Title: BT_4193, Dipeptidyl peptidase IV, Bacteroides thetaiotaomicron

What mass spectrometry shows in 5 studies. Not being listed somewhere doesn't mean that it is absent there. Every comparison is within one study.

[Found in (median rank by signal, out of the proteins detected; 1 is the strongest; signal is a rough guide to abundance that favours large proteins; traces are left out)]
• cultured cells	rank 630 of 1900 (4 studies, 230 to 880)
• cultured cells (Bacteroides thetaiotaomicron with Agathobacter rectalis)	rank 930 of 2000 (1 study)

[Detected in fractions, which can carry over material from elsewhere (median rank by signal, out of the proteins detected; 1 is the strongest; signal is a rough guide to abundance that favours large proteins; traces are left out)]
• cultured cells, membranes	rank 300 of 3200 (1 study)